# Isocitric acid

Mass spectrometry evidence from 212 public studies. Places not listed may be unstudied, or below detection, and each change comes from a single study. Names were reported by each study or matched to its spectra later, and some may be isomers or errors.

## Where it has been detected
  blood plasma (Homo sapiens) [23 studies]
  blood serum (Mus musculus) [15 studies]
  liver (Mus musculus) [13 studies]
  blood serum (Homo sapiens) [10 studies]
  blood plasma (Mus musculus) [10 studies]
  urine (Homo sapiens) [7 studies]
  heart (Mus musculus) [5 studies]
  feces (Mus musculus) [4 studies]
  cultured cells (Saccharomyces cerevisiae) [4 studies]
  cerebrospinal fluid (Homo sapiens) [3 studies]
  liver (Homo sapiens) [3 studies]
  left ventricle (Homo sapiens) [3 studies]
  feces (Homo sapiens) [3 studies]
  leaf (Lactuca sativa) [3 studies]
  blood plasma (Rattus norvegicus) [3 studies]
  uterine fluid (Bos taurus) [2 studies]
  blood serum (Canis lupus familiaris) [2 studies]
  prostate cancer cell lines (Homo sapiens) [2 studies]
  stomach cancer cell lines (Homo sapiens) [2 studies]
  thyroid cancer cells (Homo sapiens) [2 studies]
  urinary tract cancer cells (Homo sapiens) [2 studies]
  blood (Homo sapiens) [2 studies]
  PC-3 cells (Homo sapiens) [2 studies]
  K562 cells (Homo sapiens) [2 studies]
  right ventricle (Homo sapiens) [2 studies]
  MDA-MB-231 cells (Homo sapiens) [2 studies]
  kidney (Mus musculus) [2 studies]
  lung (Mus musculus) [2 studies]
  skeletal muscle (Mus musculus) [2 studies]
  gastrocnemius muscle (Mus musculus) [2 studies]
  brain (Mus musculus) [2 studies]
  hippocampus (Mus musculus) [2 studies]
  hippocampus (Rattus norvegicus) [2 studies]
  urine (Rattus norvegicus) [2 studies]
  liver (Rattus norvegicus) [2 studies]
  kernel (Zea mays) [2 studies]
  leaf (Zea mays) [2 studies]
  eggs (Aedes albopictus) [1 study]
  bulb (Allium sativum) [1 study]
  whole animal (Aphaenogaster picea) [1 study]
  seedling (Arabidopsis thaliana) [1 study]
  shoot (Arabidopsis thaliana) [1 study]
  inflorescence (Arabidopsis thaliana) [1 study]
  leaf (Arabidopsis thaliana) [1 study]
  root (Arabidopsis thaliana) [1 study]
  cultured cells (Auxenochlorella protothecoides) [1 study]
  blood serum (Bos indicus) [1 study]
  blood plasma (Bos taurus) [1 study]
  skeletal muscle (Bos taurus) [1 study]
  hypocotyl explant (Brassica napus) [1 study]
  leaf (Brassica nigra) [1 study]
  cultured cells (Candida albicans) [1 study]
  blood plasma (Capra hircus) [1 study]
  milk (Capra hircus) [1 study]
  edible part (Capsicum annuum) [1 study]
  cultured cells (Cryptococcus neoformans) [1 study]
  root (Cynodon transvaalensis with Belonolaimus longicaudatus) [1 study]
  embryo (Danio rerio) [1 study]
  brain (Danio rerio) [1 study]
  eye (Danio rerio) [1 study]
  fin (Danio rerio) [1 study]
  heart (Danio rerio) [1 study]
  intestine (Danio rerio) [1 study]
  liver (Danio rerio) [1 study]
  muscle (Danio rerio) [1 study]
  blood serum (Danio rerio) [1 study]
  fruit (Eriobotrya japonica) [1 study]
  biofilm (Escherichia coli) [1 study]
  edible part (Fragaria x ananassa) [1 study]
  fruit (Fragaria x ananassa) [1 study]
  latex (Hevea brasiliensis) [1 study]
  autonomic ganglia cancer cell lines (Homo sapiens) [1 study]
  biliary tract cancer cell lines (Homo sapiens) [1 study]
  bone cancer cell lines (Homo sapiens) [1 study]
  breast cancer cell lines (Homo sapiens) [1 study]
  central nervous system cancer cell lines (Homo sapiens) [1 study]
  endometrium cancer cell lines (Homo sapiens) [1 study]
  haematopoietic and lymphoid cancer cell lines (Homo sapiens) [1 study]
  kidney cancer cell lines (Homo sapiens) [1 study]
  large intestine cancer cell lines (Homo sapiens) [1 study]
  liver cancer cell lines (Homo sapiens) [1 study]
  lung cancer cell lines (Homo sapiens) [1 study]
  esophagus cancer cell lines (Homo sapiens) [1 study]
  ovary cancer cell lines (Homo sapiens) [1 study]
  pancreas cancer cell lines (Homo sapiens) [1 study]
  pleura cancer cell lines (Homo sapiens) [1 study]
  salivary gland cancer cell lines (Homo sapiens) [1 study]
  skin cancer cell lines (Homo sapiens) [1 study]
  soft tissue cancer cell lines (Homo sapiens) [1 study]
  upper aerodigestive tract cancer cell lines (Homo sapiens) [1 study]
  MDA-MB-468 cells (Homo sapiens) [1 study]
  AML cell lines (Homo sapiens) [1 study]
  HL-60 cells (Homo sapiens) [1 study]
  keratinocytes (Homo sapiens) [1 study]
  melanoma cells (Homo sapiens) [1 study]
  pancreatic cyst fluid (Homo sapiens) [1 study]
  fibroblasts (Homo sapiens) [1 study]
  induced neurons (Homo sapiens) [1 study]
  muscle (Homo sapiens) [1 study]
  HT-29 cells (Homo sapiens) [1 study]
  breast milk (Homo sapiens) [1 study]
  skeletal muscle (Homo sapiens) [1 study]
  DIPG cells (Homo sapiens) [1 study]
  786-O cells (Homo sapiens) [1 study]
  neuroblastoma cell lines (Homo sapiens) [1 study]
  osteosarcoma cell lines (Homo sapiens) [1 study]
  ovarian cancer cell lines (Homo sapiens) [1 study]
  pancreatic cancer cell lines (Homo sapiens) [1 study]
  soft tissue sarcoma cells (Homo sapiens) [1 study]
  upper aerodigestive cancer cells (Homo sapiens) [1 study]
  skin fibroblasts (Homo sapiens) [1 study]
  blood serum (Homo sapiens with Plasmodium falciparum) [1 study]
  blood platelets (Homo sapiens) [1 study]
  HT-1080 cells (Homo sapiens) [1 study]
  xenograft tumor (Homo sapiens with Mus musculus) [1 study]
  BIN-67 cells (Homo sapiens) [1 study]
  A549 cells (Homo sapiens with Rickettsia parkeri) [1 study]
  BT-474 cells (Homo sapiens) [1 study]
  MIA PaCa-2 cells (Homo sapiens) [1 study]
  CAL-51 cells (Homo sapiens) [1 study]
  HEK293T cells (Homo sapiens) [1 study]
  IMR-90 cells (Homo sapiens) [1 study]
  A-498 cells (Homo sapiens) [1 study]
  UMRC-2 cells (Homo sapiens) [1 study]
  UMRC-6 cells (Homo sapiens) [1 study]
  right atrium (Homo sapiens) [1 study]
  cerebral cortex (Homo sapiens) [1 study]
  neural progenitor cells (Homo sapiens) [1 study]
  iPSC-derived forebrain neurons (Homo sapiens) [1 study]
  iPSC-derived forebrain excitatory neurons (Homo sapiens) [1 study]
  SEM cells from CNS (Homo sapiens) [1 study]
  SEM cells (Homo sapiens) [1 study]
  fruit (Malus domestica) [1 study]
  blood plasma (Mirounga angustirostris) [1 study]
  gut (Mus musculus) [1 study]
  CD8 T cells (Mus musculus) [1 study]
  induced pluripotent stem cells (Mus musculus) [1 study]
  embryonic stem cells (Mus musculus) [1 study]
  feces (Mus musculus with Bacteroides acidifaciens) [1 study]
  feces (Mus musculus with Clostridia) [1 study]
  feces (Mus musculus with Escherichia coli) [1 study]
  placenta (Mus musculus) [1 study]
  spinal cord (Mus musculus) [1 study]
  cecal contents (Mus musculus) [1 study]
  cortical astrocytes (Mus musculus) [1 study]
  blood serum (Mus musculus with Pseudomonas aeruginosa) [1 study]
  cecal contents (Mus musculus with Clostridium sporogenes) [1 study]
  feces (Mus musculus with Clostridium sporogenes) [1 study]
  urine (Mus musculus) [1 study]
  cecal contents (Mus musculus with Bacteroides thetaiotaomicron with Clostridium sporogenes with Escherichia coli) [1 study]
  cecal contents (Mus musculus with Bacteroides thetaiotaomicron with Clostridium sporogenes with Escherichia coli with Clostridioides difficile) [1 study]
  podocytes (Mus musculus) [1 study]
  brown adipose tissue (Mus musculus) [1 study]
  hematopoietic stem and progenitor cells (Mus musculus) [1 study]
  activated B cells (Mus musculus) [1 study]
  cecum (Mus musculus with microbial community) [1 study]
  cerebrospinal fluid (Mus musculus) [1 study]
  heart ventricle (Mus musculus) [1 study]
  subcutaneous adipose tissue (Mus musculus) [1 study]
  alveolar macrophages (Mus musculus) [1 study]
  dorsal root ganglion (Mus musculus) [1 study]
  MEL cells (Mus musculus) [1 study]
  spleen B cells (Mus musculus) [1 study]
  peritoneal macrophages (Mus musculus) [1 study]
  peritoneal macrophages (Mus musculus with Salmonella enterica) [1 study]
  spleen (Mus musculus) [1 study]
  white adipose tissue (Mus musculus) [1 study]
  amygdala (Mus musculus) [1 study]
  feces (Mus musculus with Limosilactobacillus reuteri) [1 study]
  lung tumor-derived cell lines (Mus musculus) [1 study]
  MPNST cell lines (Mus musculus) [1 study]
  3T3-L1 cells (Mus musculus) [1 study]
  cortex (Mus musculus) [1 study]
  edible part (Musa acuminata) [1 study]
  leaf (Ocimum basilicum) [1 study]
  leaf (Oryza sativa) [1 study]
  grain (Oryza sativa) [1 study]
  whole plant (Oryza sativa) [1 study]
  edible part (Phaseolus vulgaris) [1 study]
  leaf (Populus tremula x Populus tremuloides) [1 study]
  edible part (Prunus persica) [1 study]
  hypothalamus (Rattus norvegicus) [1 study]
  brain (Rattus norvegicus) [1 study]
  amniotic fluid (Rattus norvegicus) [1 study]
  right ventricle (Rattus norvegicus) [1 study]
  H9c2 cells (Rattus norvegicus) [1 study]
  gastrocnemius muscle (Rattus norvegicus) [1 study]
  heart (Rattus norvegicus) [1 study]
  kidney (Rattus norvegicus) [1 study]
  lung (Rattus norvegicus) [1 study]
  brown adipose tissue (Rattus norvegicus) [1 study]
  white adipose tissue (Rattus norvegicus) [1 study]
  cerebral cortex (Rattus norvegicus) [1 study]
  right atrium (Rattus norvegicus) [1 study]
  bone mesenchymal stem cells (Rattus norvegicus) [1 study]
  ovary (Solanum lycopersicum) [1 study]
  edible part (Solanum lycopersicum) [1 study]
  fruit (Solanum lycopersicum) [1 study]
  blood plasma (Sorex araneus) [1 study]
  cultured cells (Streptococcus oralis) [1 study]
  blood plasma (Tamiasciurus hudsonicus) [1 study]
  flag leaf (Triticum aestivum) [1 study]
  wine (Vitis vinifera) [1 study]
  leaf (Zea mays with Cochliobolus heterostrophus) [1 study]
  small intestine contents (microbial community with Mus musculus) [1 study]
  dental plaque (microbial community with Homo sapiens) [1 study]

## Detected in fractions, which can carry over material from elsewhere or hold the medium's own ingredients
  LNCaP cells, culture medium (Homo sapiens) [1 study]
  breast milk, fat fraction (Homo sapiens) [1 study]
  breast milk, skim fraction (Homo sapiens) [1 study]
  culture medium (Homo sapiens) [1 study]
  DIPG cells, culture medium (Homo sapiens) [1 study]
  cardiac fibroblasts, culture medium (Homo sapiens) [1 study]
  cortical astrocytes, culture medium (Mus musculus) [1 study]
  culture medium (Mus musculus) [1 study]
  reactor water, culture medium (microbial community) [1 study]

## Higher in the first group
  mouse 3T3-L1 cells; day 7 of differentiation vs day 0, control siRNA: 2.9-fold (n=3)
  mouse 3T3-L1 cells; dimethyl-α-KG vs none, Idh3b siRNA, day 7 of differentiation: 2.7-fold (n=3)
  FACS-sorted alveolar macrophages from bronchoalveolar lavage of adult mice; Tfam knockout vs wild type: 2.1-fold (n=3)
  blood plasma of adult humans; nonalcoholic fatty liver disease vs healthy control: 1.6-fold (n=18)
  serum of 15-month-old male mice; 4 h fast vs fed, SIRT6 overexpression: 1.5-fold (n=6)
  serum of adult male C57BL/6J mice; offspring high-fat diet vs control diet, mothers on control diet: 1.5-fold (n=7)
  primary bone mesenchymal stem cells of young male rats cultured on titanium substrates; BPTES@MNT-coated titanium vs plain titanium: 2.1-fold (n=3)
  human BT-474 breast cancer cells (intracellular metabolites); 40 uM Fasnall plus 5 mM dimethylmalonate vs 40 uM Fasnall alone: 2-fold (n=3)
  cecal contents of adult C57BL/6 mice; streptomycin treatment vs untreated: quantified only in Cecum streptomycin (n=4)
  cecal contents of 129S1/SvImJ mice; metronidazole vs placebo, both on high-fat diet: 6.6-fold (n=4)
  cecal contents of 129S1/SvImJ mice; vancomycin vs placebo, both on high-fat diet: 10-fold (n=4)
  cecal contents of 129S6/SvEvTac mice; metronidazole vs placebo, both on high-fat diet: 5.8-fold (n=4)
  cecal contents of C57BL/6J mice; metronidazole vs placebo, both on high-fat diet: 9-fold (n=4)
  cecal contents of C57BL/6J mice; vancomycin vs placebo, both on high-fat diet: 9.8-fold (n=4)
  Saccharomyces cerevisiae cells grown in YPAD medium; rapamycin vs DMSO, wild-type: 6.8-fold (n=4)
  Saccharomyces cerevisiae cells grown in YPAD medium; rapamycin vs DMSO, gem1 knockout: 6.1-fold (n=4)
  Streptococcus gordonii DL1 cells grown in chemically defined medium with 0.2% glucose; 5% D-tagatose vs no D-tagatose, both with 0.2% glucose: 120-fold (n=4)
  feces of mice; chronic 10% CCl4 vs olive oil control: 4.2-fold (n=6)
  human feces; colorectal adenoma vs healthy controls: 1.7-fold (n=30)
  human K562 cells; 1000 nM methotrexate (24 h) vs vehicle: 8.1-fold (n=10)
  kidney cortex of male Sprague Dawley rats; severe hyperglycemia (streptozotocin diabetes, standard insulin) vs non-diabetic control: 1.9-fold (n=12)
  rosette leaves of 3-week-old Arabidopsis thaliana Col-0 (DR5 line) plants; drought for 14 days vs well-watered, wild type: 1.5-fold (n=5)
  fourth leaves of 8-day-old rice (Oryza sativa Japonica cv. Kitaake) plants; MIPS (RINO1) overexpression vs wild type, 12 h in MS solution without NaCl: 1.6-fold (n=6)
  leaves of 4-week-old Brassica nigra plants; methyl jasmonate vs mock-sprayed control: 3.3-fold (n=10)
  leaves of 4-week-old Brassica nigra plants; Pieris brassicae caterpillar herbivory vs no herbivory: 2.9-fold (n=10)
  leaves of 14-day-old maize plants; Cochliobolus heterostrophus inoculation vs mock, both at 28°C: 12-fold (n=6)
  leaves of 14-day-old maize plants; Cochliobolus heterostrophus inoculation vs mock, both after heat stress and return to 28°C: 11-fold (n=4)
  liver of mice; chronic 1% CCl4 vs olive oil control: 1.7-fold (n=6)
  liver of mice; chronic 5% CCl4 vs olive oil control: 2-fold (n=6)
  liver of mice; chronic 10% CCl4 vs olive oil control: 1.7-fold (n=6)
  liver of mice; acute 1% CCl4 vs olive oil control: 2-fold (n=6)
  liver of mice; acute 5% CCl4 vs olive oil control: 2.8-fold (n=6)
  liver of male obese-prone CD Sprague Dawley rats fed a high-fat/high-sucrose diet; GalNAc-siChREBP vs GalNAc-siCtrl: 2.3-fold (n=4)
  human SEM leukemia cells; 100 µM TTM (6 h) vs DMSO (2 h): 1.6-fold (n=3)

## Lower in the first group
  mouse 3T3-L1 cells; Idh3b siRNA vs control siRNA, day 7 of differentiation: 1.5-fold (n=3)
  human BIN-67 ovarian cancer cells; glucose deprivation (24 h) vs untreated: 9.9-fold (n=4)
  blood plasma of Holstein dairy cows; cows with metritis vs cows without metritis, at metritis diagnosis: 1.6-fold (n=52)
  serum of children from Burkina Faso; Plasmodium falciparum infection vs non-infected: 1.5-fold (n=53)
  human BT-474 breast cancer cells (intracellular metabolites); 5 uM Fasnall vs untreated: 3.1-fold (n=3)
  human BT-474 breast cancer cells (intracellular metabolites); 40 uM Fasnall vs untreated: 5.5-fold (n=3)
  Saccharomyces cerevisiae cells grown in YPAD medium; concanamycin A vs DMSO, wild-type: 7.1-fold (n=4)
  Cryptococcus neoformans H99 cells grown in liquid culture; 20 mM phosphate vs low phosphate, both iron-replete, 6 h: 2.1-fold (n=4)
  mitochondrial fraction of patient-derived H3K27M diffuse intrinsic pontine glioma cells; glutamine-free medium vs regular medium: 1.8-fold (n=6)
  nuclear fraction of patient-derived H3K27M diffuse intrinsic pontine glioma cells; glutamine-free medium vs regular medium: 3.4-fold (n=6)
  culture medium of human DIPG IV H3K27M glioma cells; glutamine-free medium vs regular medium with glutamine: 3.2-fold (n=3)
  culture medium of human DIPG XVII H3K27M glioma cells; glutamine-free medium with alpha-ketoglutarate vs regular medium with glutamine: 2-fold (n=3)
  feces of germ-free C57BL/6 mice; Clostridia consortium colonization vs germ-free: 6.7-fold (n=4)
  feces of germ-free C57BL/6 mice; Escherichia coli colonization vs germ-free: 6.1-fold (n=3)
  flag leaves of bread wheat cultivar Sonalika; high temperature vs control temperature, 7 days: 2.2-fold (n=6)
  flag leaves of stay-green bread wheat genotype; high temperature vs control temperature, 10 days: 1.5-fold (n=6)
  gastrocnemius muscle of 11-week-old male C57BL/6J mice; 7 days hindlimb immobilization vs control: 1.7-fold (n=4)
  gastrocnemius muscle of 11-week-old male C57BL/6J mice; FoxO1 transgenic vs wild type: 1.8-fold (n=4)
  heart of symptomatic mice; CHCHD10 S59L/+ knock-in vs wild type: 1.8-fold (n=12)
  human HEK293T cells; SDHB knockout vs wild type: 4.6-fold (n=6)
  human HEK293T cells; UQCRC1 knockout vs wild type: 6.2-fold (n=6)
  kidney cortex of male Sprague Dawley rats; moderate hyperglycemia (intensive insulin) vs severe hyperglycemia (standard insulin) in streptozotocin diabetes: 1.8-fold (n=12)
  third leaf of red leaf lettuce (cv. Banchu Red Fire) seedlings grown hydroponically; green LED (524 nm) vs white fluorescent light, 1 day at 300 µmol/(m2 s): 1.7-fold (n=5)
  third leaf of red leaf lettuce (cv. Banchu Red Fire) seedlings grown hydroponically; red LED (680 nm) vs white fluorescent light, 1 day at 300 µmol/(m2 s): 2.1-fold (n=5)
  lung tissue of adult male C57BL/6J mice; antibiotics vs control water, both in air: 1.6-fold (n=7)
  mouse erythroleukemia (MEL) cells; GF109203X vs vehicle, both at 2000 nM folic acid: 2.2-fold (n=4)
  mouse erythroleukemia (MEL) cells; GF109203X vs vehicle, both at 100 nM folic acid: 6-fold (n=4)
  human MiaPaCa-2 pancreatic cancer cells; adaptation to 25 uM cystine for 4 weeks vs control: 1.7-fold (n=3)
  whole seedlings of Arabidopsis thaliana Col-0 grown in liquid culture; Ky-2 plus NaCl vs NaCl alone, 10 h: 4.4-fold (n=6)
  whole seedlings of Arabidopsis thaliana Col-0 grown in liquid culture; Ky-2 plus NaCl vs NaCl alone, 24 h: 2.1-fold (n=5)
  whole seedlings of Arabidopsis thaliana Col-0 grown in liquid culture; Ky-2 vs untreated, no NaCl: 2.2-fold (n=3)
  urine of patients with lung cancer; last week before death vs more than 12 weeks before death: 1.9-fold (n=25)
  uterine fluid of Holstein dairy cows; cows with metritis vs matched cows without metritis, on the day of metritis diagnosis: 2.9-fold (n=52)